## ENSG00000276612 (ENSG00000276612 readthrough, Utp12 domain-containing protein), Homo sapiens

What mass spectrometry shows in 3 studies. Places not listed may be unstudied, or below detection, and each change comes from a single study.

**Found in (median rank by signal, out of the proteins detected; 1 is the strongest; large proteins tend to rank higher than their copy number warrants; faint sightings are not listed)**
* stem cell-derived islets  rank 570 of 4700 (1 study)
* cultured adipocytes  rank 1500 of 6000 (1 study)

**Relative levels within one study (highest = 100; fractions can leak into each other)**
* adipocytes 100, white adipose tissue 57, stromal vascular fraction 41

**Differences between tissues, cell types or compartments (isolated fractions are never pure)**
* Homo sapiens; primary adipocytes vs stromal vascular fraction: 2.2× higher (n=7)